**PIGM (GPI alpha-1,4-mannosyltransferase I, catalytic subunit) in Homo sapiens**

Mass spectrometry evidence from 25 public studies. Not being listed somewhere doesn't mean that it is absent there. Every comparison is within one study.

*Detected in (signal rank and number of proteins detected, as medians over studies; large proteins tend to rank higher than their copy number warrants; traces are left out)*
- PEO1 cells | no. 2900 of 6300 (1 study)
- T47D cells | no. 3600 of 5900 (1 study)
- HEK293 cells | no. 4700 of 8600 (2 studies, 4400 to 5000)
- NCI-H660 cells | no. 5100 of 9500 (1 study)
- MCF7 cells | no. 5300 of 8900 (1 study)
- H441 cells | no. 5100 of 7600 (1 study)
- SW480 cells | no. 5500 of 7900 (1 study)
- MIA PaCa-2 cells | no. 5900 of 8600 (1 study)
- LNCaP cells | no. 6000 of 8800 (1 study)
- prostate cancer cells | no. 6600 of 9600 (1 study)

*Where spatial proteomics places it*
- endoplasmic reticulum | HEK293 cells

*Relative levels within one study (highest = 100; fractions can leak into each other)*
- HCC1937 cells 100, HCC70 cells 90, HCC1954 cells 82, MCF7 cells 77, down to HCC1187 cells 51
- T47D cells 100, HCC38 cells 86, HCC1419 cells 84, MCF7 cells 69, down to CAL-51 cells 43
- COG-LL-402h cells 100, MOLT-14 cells 96, COG-LL-394h cells 85, MOLT-13 cells 83, down to TANOUE cells 12

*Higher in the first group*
- 22Rv1 prostate cancer cells vs benign RWPE-1 cells, both in MEM, in human 22Rv1 prostate cancer cells vs human RWPE-1 benign prostate epithelial cells: 1.6x (n=3)
- ancestral SARS-CoV-2 (3 days) vs not infected, in human Calu-3 lung adenocarcinoma cells: 1.3x (n=3)
- day 25 vs day 0 of differentiation, in human cerebral organoids derived from stem cells: 2.2x (n=4)
- day 43 vs day 0 of differentiation, in human cerebral organoids derived from stem cells: 1.6x (n=4)
- day 70 vs day 0 of differentiation, in human cerebral organoids derived from stem cells: 1.5x (n=4)
- day 120 vs day 0 of differentiation, in human cerebral organoids derived from stem cells: 1.4x (n=4)
- 5 µM FRB44 vs untreated, in patient-derived GNS166 glioma stem cells cultured as adherent neural stem cell cultures: 1.8x (n=4)
- day 17 of differentiation vs day 0, in human induced pluripotent stem cells differentiated into keratinocytes in culture: 2.1x (n=5)
- LNCaP prostate cancer cells vs benign RWPE-1 cells, both in MEM, in human LNCaP prostate cancer cells vs human RWPE-1 benign prostate epithelial cells: 1.6x (n=3)
- compound T (48 h) vs DMSO, in human LNCaP cells: 1.6x (n=3)
- DOT1L inhibitor plus EZH2 inhibitor vs DMSO, in human SU-DHL-6 diffuse large B cell lymphoma cells: 1.6x (n=4)

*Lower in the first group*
- iPSC 201B7 vs parental dermal fibroblasts, in human induced pluripotent stem cells 201B7 vs human dermal fibroblasts HDF1388 in culture: 3.5x (n=3)
- CL1-5 cell line vs CL1-0 cell line, in membrane proteins from human lung adenocarcinoma cell lines: quantified only in CL1-0 (n=3)
- 10 µM TBBPA vs DMSO (8 days), in in vitro differentiated human SGBS adipocytes: 4x (n=4)
- 10 µM TCBPA vs DMSO (8 days), in in vitro differentiated human SGBS adipocytes: 3.9x (n=4)

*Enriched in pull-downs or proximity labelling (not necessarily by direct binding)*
- ZDHHC20(Y181G) vs wild-type ZDHHC20, both labelled with 18-Bz probe, in probe-labelled, click-enriched proteins from human HEK293T cells overexpressing ZDHHC20: quantified only in Y181G mutant (n=4)
- EMC1-myc (Bpa variants) pull-down vs empty vector control, in anti-myc pull-downs from human HEK293T cells: quantified only in EMC1-myc Bpa (n=4)

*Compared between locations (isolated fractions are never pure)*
- membrane/organelle fraction vs cytosol, resting cells, in Homo sapiens CD4+ T cells: 7.9x higher (n=3)